SPBC2G5.05, Probable transketolase in Schizosaccharomyces pombe

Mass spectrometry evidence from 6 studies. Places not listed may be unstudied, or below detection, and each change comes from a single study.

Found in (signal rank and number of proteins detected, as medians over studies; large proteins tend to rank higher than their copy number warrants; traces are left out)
* cultured cells | rank 32 of 1800 (4 studies, 22 to 69)

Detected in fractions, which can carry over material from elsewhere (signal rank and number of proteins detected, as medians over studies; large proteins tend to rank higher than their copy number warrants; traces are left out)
* cultured cells, culture medium | rank 59 of 2800 (1 study)

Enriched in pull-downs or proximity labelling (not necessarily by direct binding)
* Hap2-GFP pull-down vs untagged control [anti-GFP pull-downs from fission yeast cells]: 2.1× (n=3)